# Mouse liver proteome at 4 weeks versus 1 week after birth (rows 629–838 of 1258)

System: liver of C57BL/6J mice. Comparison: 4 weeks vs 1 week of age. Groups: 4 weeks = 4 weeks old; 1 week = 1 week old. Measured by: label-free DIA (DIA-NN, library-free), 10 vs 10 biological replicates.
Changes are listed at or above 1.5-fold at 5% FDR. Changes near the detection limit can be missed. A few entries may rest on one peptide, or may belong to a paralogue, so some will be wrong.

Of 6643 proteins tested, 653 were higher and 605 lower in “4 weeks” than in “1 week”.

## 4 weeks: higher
* Klhdc4 – Kelch domain-containing protein 4 | 2.2-fold, 9/10 agree, q=0.02
* Dhrs11 – Dehydrogenase/reductase SDR family member 11 | 2.2-fold, 10/10 agree, q=0.0001
* Cyp2c68 – Cytochrome P450, family 2, subfamily c, polypeptide 68 | 2.2-fold, 10/10 agree, q=0.005
* Lap3 – Cytosol aminopeptidase | 2.2-fold, 10/10 agree, q=3e-05
* Dpp4 – Dipeptidyl peptidase 4 | 2.2-fold, 10/10 agree, q=0.003
* Isoc2b – Isochorismatase domain-containing protein 2B | 2.2-fold, 10/10 agree, q=0.0005
* Ugt3a2 – UDP-glucuronosyltransferase 3A2 | 2.2-fold, 10/10 agree, q=0.002
* Mapre3 – Microtubule-associated protein RP/EB family member 3 | 2.2-fold, 10/10 agree, q=0.0007
* Prdx6 – Peroxiredoxin-6 | 2.2-fold, 10/10 agree, q=0.0002
* Rida – 2-iminobutanoate/2-iminopropanoate deaminase | 2.1-fold, 10/10 agree, q=0.0001
* Tgm1 – Protein-glutamine gamma-glutamyltransferase K | 2.1-fold, 10/10 agree, q=1e-05
* Ivd – Isovaleryl-CoA dehydrogenase, mitochondrial | 2.1-fold, 10/10 agree, q=2e-05
* Cdkn2c – Cyclin-dependent kinase 4 inhibitor C | 2.1-fold, 10/10 agree, q=0.003
* Ugt2b17 – UDP-glucuronosyltransferase 2B17 | 2.1-fold, 10/10 agree, q=0.03
* Gpcpd1 – Glycerophosphocholine phosphodiesterase GPCPD1 | 2.1-fold, 10/10 agree, q=0.0009
* Ttc36 – Tetratricopeptide repeat protein 36 | 2.1-fold, 10/10 agree, q=0.001
* Ndufaf1 – Complex I intermediate-associated protein 30, mitochondrial | 2.1-fold, 10/10 agree, q=0.0005
* Enpp1 – Ectonucleotide pyrophosphatase/phosphodiesterase family member 1 | 2.1-fold, 10/10 agree, q=0.0001
* Pdgfrb – Platelet-derived growth factor receptor beta | 2.1-fold, 3/3 agree, q=0.02
* Slc47a1 – Multidrug and toxin extrusion protein 1 | 2.1-fold, 10/10 agree, q=0.0007
* Ahsa2 – Activator of 90 kDa heat shock protein ATPase homolog 2 | 2.1-fold, 10/10 agree, q=0.0001
* Pm20d1 – N-fatty-acyl-amino acid synthase/hydrolase PM20D1 | 2.1-fold, 10/10 agree, q=1e-05
* Ecsit – Evolutionarily conserved signaling intermediate in Toll pathway, mitochondrial | 2.1-fold, 10/10 agree, q=0.0001
* Uroc1 – Urocanate hydratase | 2.1-fold, 10/10 agree, q=0.001
* Gstm4 – Glutathione S-transferase Mu 4 | 2.1-fold, 10/10 agree, q=0.005
* Ces2c – Acylcarnitine hydrolase | 2.1-fold, 10/10 agree, q=0.0004
* Selenbp1 – Methanethiol oxidase | 2.1-fold, 10/10 agree, q=2e-05
* Mccc1 – Methylcrotonoyl-CoA carboxylase subunit alpha, mitochondrial | 2.1-fold, 10/10 agree, q=3e-06
* Bpnt1 – 3'(2'),5'-bisphosphate nucleotidase 1 | 2.1-fold, 10/10 agree, q=4e-06
* Hagh – Hydroxyacylglutathione hydrolase, mitochondrial | 2.1-fold, 10/10 agree, q=8e-06
* Ndrg2 – Protein NDRG2 | 2.1-fold, 10/10 agree, q=6e-06
* Cat – Catalase | 2.1-fold, 10/10 agree, q=6e-06
* Aldh7a1 – Alpha-aminoadipic semialdehyde dehydrogenase | 2.1-fold, 10/10 agree, q=2e-05
* Gm10490 – Predicted gene 10490 | 2.1-fold, 10/10 agree, q=0.002
* Slc6a13 – Sodium- and chloride-dependent GABA transporter 2 | 2.1-fold, 10/10 agree, q=0.0004
* Coq7 – NADPH-dependent 3-demethoxyubiquinone 3-hydroxylase, mitochondrial | 2.1-fold, 10/10 agree, q=4e-05
* Lactb – Serine beta-lactamase-like protein LACTB, mitochondrial | 2.1-fold, 10/10 agree, q=0.0003
* Gne – Bifunctional UDP-N-acetylglucosamine 2-epimerase/N-acetylmannosamine kinase | 2.1-fold, 10/10 agree, q=5e-05
* Hibadh – 3-hydroxyisobutyrate dehydrogenase, mitochondrial | 2.1-fold, 10/10 agree, q=4e-05
* Shmt2 – Serine hydroxymethyltransferase, mitochondrial | 2.1-fold, 10/10 agree, q=2e-06
* Slc38a4 – Sodium-coupled neutral amino acid transporter 4 | 2-fold, 10/10 agree, q=0.02
* Ghitm – Growth hormone-inducible transmembrane protein | 2-fold, 10/10 agree, q=0.0006
* Mmaa – Methylmalonic aciduria type A homolog, mitochondrial | 2-fold, 10/10 agree, q=8e-06
* Cbs – Cystathionine beta-synthase | 2-fold, 10/10 agree, q=0.0003
* Pah – Phenylalanine-4-hydroxylase | 2-fold, 10/10 agree, q=2e-06
* Tars1 – Threonine--tRNA ligase 1, cytoplasmic | 2-fold, 10/10 agree, q=1e-05
* Rdh11 – Retinol dehydrogenase 11 | 2-fold, 10/10 agree, q=0.0002
* Trim23 – E3 ubiquitin-protein ligase TRIM23 | 2-fold, 3/3 agree, q=0.03
* Acss3 – Acyl-CoA synthetase short-chain family member 3, mitochondrial | 2-fold, 10/10 agree, q=0.0005
* Akr1c14 – 3-alpha-hydroxysteroid dehydrogenase type 1 | 2-fold, 10/10 agree, q=9e-06
* Prdx6b – Peroxiredoxin-6 | 2-fold, 10/10 agree, q=0.01
* Ceacam1 – Cell adhesion molecule CEACAM1 | 2-fold, 10/10 agree, q=0.0005
* Ca8 – Carbonic anhydrase-related protein | 2-fold, 10/10 agree, q=0.0003
* Mlx – Max-like protein X | 2-fold, 10/10 agree, q=0.04
* Gfm1 – Elongation factor G, mitochondrial | 2-fold, 10/10 agree, q=2e-05
* Abhd11 – sn-1-specific diacylglycerol lipase ABHD11 | 2-fold, 10/10 agree, q=0.001
* Tmem258 – Dolichyl-diphosphooligosaccharide--protein glycosyltransferase subunit TMEM258 | 2-fold, 10/10 agree, q=5e-05
* Abcd3 – ATP-binding cassette sub-family D member 3 | 2-fold, 10/10 agree, q=5e-06
* Cisd3 – CDGSH iron-sulfur domain-containing protein 3, mitochondrial | 2-fold, 10/10 agree, q=0.0008
* Dlat – Dihydrolipoyllysine-residue acetyltransferase component of pyruvate dehydrogenase complex, mitochondrial | 2-fold, 10/10 agree, q=2e-05
* Mfn2 – Mitofusin-2 | 2-fold, 10/10 agree, q=0.0001
* Sptbn2 – Spectrin beta chain | 2-fold, 10/10 agree, q=0.003
* Mmab – Corrinoid adenosyltransferase MMAB | 2-fold, 10/10 agree, q=0.001
* Lgals8 – Galectin-8 | 2-fold, 10/10 agree, q=0.0007
* Mettl7a1 – Methyltransferase-like 7A1 | 2-fold, 10/10 agree, q=9e-06
* Akr1c13 – Aldo-keto reductase family 1 member C13 | 2-fold, 10/10 agree, q=2e-05
* Ggct – Gamma-glutamylcyclotransferase | 2-fold, 10/10 agree, q=0.0007
* Gabarapl1 – Gamma-aminobutyric acid receptor-associated protein-like 1 | 2-fold, 8/8 agree, q=0.02
* Mccc2 – Methylcrotonoyl-CoA carboxylase beta chain, mitochondrial | 2-fold, 10/10 agree, q=3e-06
* Zfp872 – Zinc finger protein 872 | 2-fold, 10/10 agree, q=0.003
* Cmbl – Carboxymethylenebutenolidase homolog | 2-fold, 10/10 agree, q=2e-05
* Magix – PDZ domain-containing protein MAGIX | 2-fold, 10/10 agree, q=0.02
* Coq9 – Ubiquinone biosynthesis protein COQ9, mitochondrial | 2-fold, 10/10 agree, q=0.0001
* Plpbp – Pyridoxal phosphate homeostasis protein | 2-fold, 10/10 agree, q=0.0002
* Tmcc1 – Transmembrane and coiled-coil domains protein 1 | 1.9-fold, 9/9 agree, q=0.03
* H2-Q10 – H-2 class I histocompatibility antigen, Q10 alpha chain | 1.9-fold, 10/10 agree, q=0.0002
* Acy3 – N-acyl-aromatic-L-amino acid amidohydrolase (carboxylate-forming) | 1.9-fold, 10/10 agree, q=0.0002
* Pnpo – Pyridoxine-5'-phosphate oxidase | 1.9-fold, 10/10 agree, q=0.0008
* Rbm47 – RNA-binding protein 47 | 1.9-fold, 10/10 agree, q=2e-05
* Cyp3a25 – Cytochrome P450 3A25 | 1.9-fold, 10/10 agree, q=0.002
* Chordc1 – Cysteine and histidine-rich domain-containing protein 1 | 1.9-fold, 10/10 agree, q=0.0004
* Acox1 – Peroxisomal acyl-coenzyme A oxidase 1 | 1.9-fold, 10/10 agree, q=0.006
* Aspdh – Aspartate dehydrogenase domain-containing protein | 1.9-fold, 10/10 agree, q=0.0001
* Gclc – Glutamate--cysteine ligase catalytic subunit | 1.9-fold, 10/10 agree, q=0.0001
* Mbl2 – Mannose-binding protein C | 1.9-fold, 10/10 agree, q=0.0002
* Sema4g – Semaphorin-4G | 1.9-fold, 10/10 agree, q=0.007
* Acsm1 – Acyl-coenzyme A synthetase ACSM1, mitochondrial | 1.9-fold, 10/10 agree, q=1e-05
* Pex5 – Peroxisomal targeting signal 1 receptor | 1.9-fold, 10/10 agree, q=0.0003
* Osbpl1a – Oxysterol-binding protein-related protein 1 | 1.9-fold, 10/10 agree, q=0.002
* Amdhd1 – Probable imidazolonepropionase | 1.9-fold, 10/10 agree, q=0.0004
* Abcc2 – ATP-binding cassette sub-family C member 2 | 1.9-fold, 10/10 agree, q=0.001
* Abhd14b – Putative protein-lysine deacylase ABHD14B | 1.9-fold, 10/10 agree, q=0.0002
* Xylb – Xylulose kinase | 1.9-fold, 10/10 agree, q=1e-05
* Slc27a5 – Long-chain fatty acid transport protein 5 | 1.9-fold, 10/10 agree, q=2e-05
* Rmnd1 – Required for meiotic nuclear division protein 1 homolog | 1.9-fold, 10/10 agree, q=0.02
* Isoc2a – Isochorismatase domain-containing protein 2A | 1.9-fold, 10/10 agree, q=0.0002
* Gmip – GEM-interacting protein | 1.9-fold, 8/8 agree, q=0.04
* Prps1 – Ribose-phosphate pyrophosphokinase 1 | 1.9-fold, 10/10 agree, q=5e-05
* Bst2 – Bone marrow stromal antigen 2 | 1.9-fold, 10/10 agree, q=0.0009
* Myo1b – Unconventional myosin-Ib | 1.9-fold, 10/10 agree, q=0.002
* Ociad2 – OCIA domain-containing protein 2 | 1.9-fold, 10/10 agree, q=0.0004
* Acad8 – Isobutyryl-CoA dehydrogenase, mitochondrial | 1.9-fold, 10/10 agree, q=0.0002
* Entpd5 – Ectonucleoside triphosphate diphosphohydrolase 5 | 1.9-fold, 10/10 agree, q=0.002
* Mat1a – S-adenosylmethionine synthase isoform type-1 | 1.9-fold, 10/10 agree, q=8e-05
* Sec14l2 – SEC14-like protein 2 | 1.9-fold, 10/10 agree, q=0.0001

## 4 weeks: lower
* Ifi30 – Gamma-interferon-inducible lysosomal thiol reductase | 2-fold, 10/10 agree, q=0.003
* Gtf2b – Transcription initiation factor IIB | 2-fold, 10/10 agree, q=0.004
* Tspan14 – Tetraspanin-14 | 2-fold, 8/8 agree, q=0.02
* Txndc12 – Thioredoxin domain-containing protein 12 | 2-fold, 10/10 agree, q=4e-05
* Sh3bgrl3 – SH3 domain-binding glutamic acid-rich-like protein 3 | 2-fold, 10/10 agree, q=0.004
* Hexb – Beta-hexosaminidase subunit beta | 2-fold, 10/10 agree, q=0.0009
* Dnajc10 – DnaJ homolog subfamily C member 10 | 2-fold, 10/10 agree, q=0.0001
* Pck2 – Phosphoenolpyruvate carboxykinase [GTP], mitochondrial | 2-fold, 10/10 agree, q=5e-05
* Ric1 – Guanine nucleotide exchange factor subunit RIC1 | 2-fold, 8/8 agree, q=0.02
* Plod1 – Procollagen-lysine,2-oxoglutarate 5-dioxygenase 1 | 2-fold, 10/10 agree, q=0.0002
* Agpat3 – 1-acyl-sn-glycerol-3-phosphate acyltransferase gamma | 2-fold, 10/10 agree, q=0.009
* Hnrnpdl – Heterogeneous nuclear ribonucleoprotein D-like | 2-fold, 10/10 agree, q=4e-05
* Pmp2 – Myelin P2 protein | 1.9-fold, 9/9 agree, q=0.02
* Adgre5 – Adhesion G protein-coupled receptor E5 | 1.9-fold, 5/5 agree, q=0.02
* Galnt2 – Polypeptide N-acetylgalactosaminyltransferase 2 | 1.9-fold, 10/10 agree, q=0.0001
* Tax1bp3 – Tax1-binding protein 3 | 1.9-fold, 10/10 agree, q=0.01
* Gucy1a1 – Guanylate cyclase soluble subunit alpha-1 | 1.9-fold, 10/10 agree, q=0.001
* Atp5if1 – ATPase inhibitor, mitochondrial | 1.9-fold, 10/10 agree, q=0.0002
* Cnn2 – Calponin-2 | 1.9-fold, 10/10 agree, q=0.003
* Nceh1 – Neutral cholesterol ester hydrolase 1 | 1.9-fold, 10/10 agree, q=0.003
* Stk10 – Serine/threonine-protein kinase 10 | 1.9-fold, 3/3 agree, q=0.02
* Rhog – Rho-related GTP-binding protein RhoG | 1.9-fold, 10/10 agree, q=0.005
* Lmnb1 – Lamin-B1 | 1.9-fold, 10/10 agree, q=0.0004
* Anapc5 – Anaphase-promoting complex subunit 5 | 1.9-fold, 8/9 agree, q=0.03
* Anp32e – Acidic leucine-rich nuclear phosphoprotein 32 family member E | 1.9-fold, 10/10 agree, q=0.01
* Fscn1 – Fascin | 1.9-fold, 10/10 agree, q=0.0001
* Champ1 – Chromosome alignment-maintaining phosphoprotein 1 | 1.9-fold, 9/9 agree, q=0.001
* Msh2 – DNA mismatch repair protein Msh2 | 1.9-fold, 10/10 agree, q=0.0006
* Prdx4 – Peroxiredoxin-4 | 1.9-fold, 10/10 agree, q=1e-05
* Pld3 – 5'-3' exonuclease PLD3 | 1.9-fold, 10/10 agree, q=0.0001
* Pi4k2b – Phosphatidylinositol 4-kinase type 2-beta | 1.9-fold, 7/7 agree, q=0.04
* Brd3 – Bromodomain-containing protein 3 | 1.9-fold, 9/9 agree, q=0.02
* Npl – N-acetylneuraminate lyase | 1.9-fold, 10/10 agree, q=0.001
* Crip1 – Cysteine-rich protein 1 | 1.9-fold, 10/10 agree, q=0.02
* Steap3 – Metalloreductase STEAP3 | 1.9-fold, 10/10 agree, q=0.0002
* Sts – Steryl-sulfatase | 1.9-fold, 10/10 agree, q=8e-05
* Arhgap1 – Rho GTPase-activating protein 1 | 1.9-fold, 10/10 agree, q=0.0001
* Anapc13 – Anaphase-promoting complex subunit 13 | 1.9-fold, 8/8 agree, q=0.01
* Pdlim7 – PDZ and LIM domain protein 7 | 1.9-fold, 9/10 agree, q=0.04
* Cfp – Properdin | 1.9-fold, 9/9 agree, q=0.005
* Anp32b – Acidic leucine-rich nuclear phosphoprotein 32 family member B | 1.9-fold, 10/10 agree, q=7e-05
* Stom – Stomatin | 1.9-fold, 10/10 agree, q=0.0003
* Bcam – Basal cell adhesion molecule | 1.9-fold, 10/10 agree, q=0.02
* Col3a1 – Collagen alpha-1(III) chain | 1.9-fold, 6/6 agree, q=0.01
* Sumf2 – Inactive C-alpha-formylglycine-generating enzyme 2 | 1.9-fold, 10/10 agree, q=0.02
* Hck – Tyrosine-protein kinase HCK | 1.9-fold, 10/10 agree, q=0.03
* Smarcc1 – SWI/SNF complex subunit SMARCC1 | 1.9-fold, 6/6 agree, q=0.03
* Psap – Prosaposin | 1.9-fold, 10/10 agree, q=0.0001
* Sp110 – Sp110 nuclear body protein | 1.9-fold, 5/5 agree, q=0.05
* Me2 – NAD-dependent malic enzyme, mitochondrial | 1.9-fold, 10/10 agree, q=0.001
* Zc3h7b – Zinc finger CCCH type-containing 7B | 1.9-fold, 9/9 agree, q=0.03
* Lnpep – Leucyl-cystinyl aminopeptidase | 1.9-fold, 10/10 agree, q=0.0005
* Pyhin1 – Pyrin and HIN domain-containing protein 1 | 1.9-fold, 9/9 agree, q=0.05
* Ckb – Creatine kinase B-type | 1.9-fold, 9/10 agree, q=0.008
* Ppp1r9b – Neurabin-2 | 1.9-fold, 7/7 agree, q=0.03
* Evl – Ena/VASP-like protein | 1.9-fold, 8/9 agree, q=0.04
* Mcam – Cell surface glycoprotein MUC18 | 1.9-fold, 10/10 agree, q=0.002
* Smarca4 – SWI/SNF-related matrix-associated actin-dependent regulator of chromatin subfamily A member 4 | 1.9-fold, 10/10 agree, q=0.002
* Grk2 – Beta-adrenergic receptor kinase 1 | 1.9-fold, 10/10 agree, q=0.005
* Spryd4 – SPRY domain-containing protein 4 | 1.9-fold, 10/10 agree, q=0.007
* Sparc – SPARC | 1.9-fold, 10/10 agree, q=0.0007
* Hgfac – Hepatocyte growth factor activator serine protease | 1.8-fold, 10/10 agree, q=0.0005
* Ikbip – Inhibitor of nuclear factor kappa-B kinase-interacting protein | 1.8-fold, 7/7 agree, q=0.008
* Terf2 – Telomeric repeat-binding factor 2 | 1.8-fold, 5/5 agree, q=0.03
* Iqgap1 – Ras GTPase-activating-like protein IQGAP1 | 1.8-fold, 10/10 agree, q=0.0002
* Npm3 – Nucleoplasmin-3 | 1.8-fold, 6/7 agree, q=0.05
* Dut – Deoxyuridine 5'-triphosphate nucleotidohydrolase | 1.8-fold, 10/10 agree, q=0.003
* P2rx4 – P2X purinoceptor 4 | 1.8-fold, 10/10 agree, q=0.0008
* P4ha1 – Prolyl 4-hydroxylase subunit alpha-1 | 1.8-fold, 9/9 agree, q=0.002
* Rbp1 – Retinol-binding protein 1 | 1.8-fold, 10/10 agree, q=0.007
* Sumf1 – Formylglycine-generating enzyme | 1.8-fold, 10/10 agree, q=0.0004
* Sft2d3 – Vesicle transport protein SFT2C | 1.8-fold, 10/10 agree, q=0.009
* Dcakd – Dephospho-CoA kinase domain-containing protein | 1.8-fold, 10/10 agree, q=0.05
* Cdh1 – Cadherin-1 | 1.8-fold, 10/10 agree, q=0.0008
* Dhrs13 – Dehydrogenase/reductase SDR family member 13 | 1.8-fold, 10/10 agree, q=0.002
* Marcksl1 – MARCKS-related protein | 1.8-fold, 10/10 agree, q=0.003
* Golt1b – Vesicle transport protein GOT1B | 1.8-fold, 8/8 agree, q=0.003
* Letmd1 – LETM1 domain-containing protein 1 | 1.8-fold, 10/10 agree, q=0.03
* Itga8 – Integrin alpha-8 | 1.8-fold, 6/7 agree, q=0.02
* Nap1l1 – Nucleosome assembly protein 1-like 1 | 1.8-fold, 10/10 agree, q=0.007
* Acp2 – Lysosomal acid phosphatase | 1.8-fold, 10/10 agree, q=0.004
* Oxct1 – Succinyl-CoA:3-ketoacid coenzyme A transferase 1, mitochondrial | 1.8-fold, 10/10 agree, q=0.02
* Tmem88 – Transmembrane protein 88 | 1.8-fold, 7/7 agree, q=0.007
* Clic1 – Chloride intracellular channel protein 1 | 1.8-fold, 10/10 agree, q=0.0007
* Wars2 – Tryptophan--tRNA ligase, mitochondrial | 1.8-fold, 10/10 agree, q=0.006
* Sh3gl1 – Endophilin-A2 | 1.8-fold, 10/10 agree, q=0.003
* Acp5 – Tartrate-resistant acid phosphatase type 5 | 1.8-fold, 10/10 agree, q=0.0008
* Crot – Peroxisomal carnitine O-octanoyltransferase | 1.8-fold, 10/10 agree, q=0.0009
* Hdac6 – Protein deacetylase HDAC6 | 1.8-fold, 10/10 agree, q=0.002
* Bsg – Basigin | 1.8-fold, 10/10 agree, q=0.002
* Wdr18 – WD repeat-containing protein 18 | 1.8-fold, 10/10 agree, q=0.0004
* Hmgcs2 – Hydroxymethylglutaryl-CoA synthase, mitochondrial | 1.8-fold, 10/10 agree, q=3e-05
* Fnbp1 – Formin-binding protein 1 | 1.8-fold, 9/9 agree, q=0.005
* F5 – Coagulation factor V | 1.8-fold, 10/10 agree, q=0.003
* Tor1b – Torsin-1B | 1.8-fold, 10/10 agree, q=0.02
* Git1 – ARF GTPase-activating protein GIT1 | 1.8-fold, 10/10 agree, q=0.005
* Pkn1 – Serine/threonine-protein kinase N1 | 1.8-fold, 10/10 agree, q=0.0003
* Serpinf2 – Alpha-2-antiplasmin | 1.8-fold, 10/10 agree, q=5e-05
* Rcc2 – Protein RCC2 | 1.8-fold, 10/10 agree, q=0.0003
* Glg1 – Golgi apparatus protein 1 | 1.8-fold, 10/10 agree, q=3e-05
* Erp29 – Endoplasmic reticulum resident protein 29 | 1.8-fold, 10/10 agree, q=6e-05
* Lpgat1 – Acyl-CoA:lysophosphatidylglycerol acyltransferase 1 | 1.8-fold, 10/10 agree, q=0.01
* Copz2 – Coatomer subunit zeta-2 | 1.8-fold, 10/10 agree, q=0.03
* Txndc5 – Thioredoxin domain-containing protein 5 | 1.8-fold, 10/10 agree, q=1e-05
* Gata4 – Transcription factor GATA-4 | 1.8-fold, 10/10 agree, q=0.004